**Bacillus subtilis cheR Chemotaxis protein methyltransferase**

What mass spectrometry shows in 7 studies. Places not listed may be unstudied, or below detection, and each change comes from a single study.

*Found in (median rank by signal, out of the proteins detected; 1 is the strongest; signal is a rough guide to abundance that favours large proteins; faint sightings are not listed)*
pellicle biofilm — no. 630 of 2500 (1 study)
cultured cells — no. 660 of 1700 (6 studies, 500 to 1100)

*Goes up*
Bacillus subtilis cultures grown in LB medium at 37 °C; ymcA deletion vs wild type, before heat shock: 2.1x (n=3)

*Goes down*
Bacillus subtilis cultures grown in LB medium at 37 °C; 30 min at 54 °C vs before heat shock, ymcA deletion: 1.8x (n=3)
pellicle biofilm of Bacillus subtilis NCIB 3610; 20 h vs 8 h of biofilm growth: 1.8x (n=3)
pellicle biofilm of Bacillus subtilis NCIB 3610; 32 h vs 8 h of biofilm growth: 2.3x (n=3)